# Bos taurus Exocyst complex component 1 (EXOC1) [F1MC63]

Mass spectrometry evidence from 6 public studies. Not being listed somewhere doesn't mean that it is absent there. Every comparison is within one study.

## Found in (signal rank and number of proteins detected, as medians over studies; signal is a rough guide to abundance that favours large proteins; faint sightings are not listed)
arcuate nucleus | #1200 of 4300 (1 study)
kidney | #2200 of 5200 (1 study)
granulosa cells | #1900 of 4100 (1 study)
myoblasts | #2200 of 4800 (1 study)
MDBK cells | #1800 of 3100 (1 study)
MDBK cells (Bos taurus with Caprine alphaherpesvirus 1) | #1800 of 3100 (1 study)
testis | #2500 of 4400 (1 study)